NDUFV1 – NADH dehydrogenase [ubiquinone] flavoprotein 1, mitochondrial, Canis lupus

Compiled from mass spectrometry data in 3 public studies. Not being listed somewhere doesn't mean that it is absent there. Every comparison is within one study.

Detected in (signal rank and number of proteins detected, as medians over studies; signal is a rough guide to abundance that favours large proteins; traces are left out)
mammary tumor	#590 of 2000 (1 study)
endothelial colony-forming cells	#1200 of 7200 (1 study)

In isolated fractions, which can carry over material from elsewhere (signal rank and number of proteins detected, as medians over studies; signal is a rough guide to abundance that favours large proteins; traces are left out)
distal colon, mucus	#780 of 3600 (1 study)
cecum, mucus	#740 of 2700 (1 study)
proximal colon, mucus	#900 of 3200 (1 study)
duodenum, mucus	#990 of 3300 (1 study)